**SLC20A2 (Phosphate transporter) in Cavia porcellus**

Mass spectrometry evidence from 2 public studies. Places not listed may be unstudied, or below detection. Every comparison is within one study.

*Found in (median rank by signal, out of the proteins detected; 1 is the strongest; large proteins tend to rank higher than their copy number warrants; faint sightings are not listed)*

retina	#3300 of 6600 (1 study)
choroid	#3500 of 6700 (1 study)

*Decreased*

left ventricle free wall of guinea pig hearts; aortic constriction plus isoproterenol heart failure vs sham control: 1.4× (n=4)

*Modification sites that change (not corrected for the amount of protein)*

S256 phosphorylation (XP_023418542.1): left ventricle free wall of guinea pig hearts; aortic constriction plus isoproterenol heart failure vs sham control: 1.3× higher (n=4)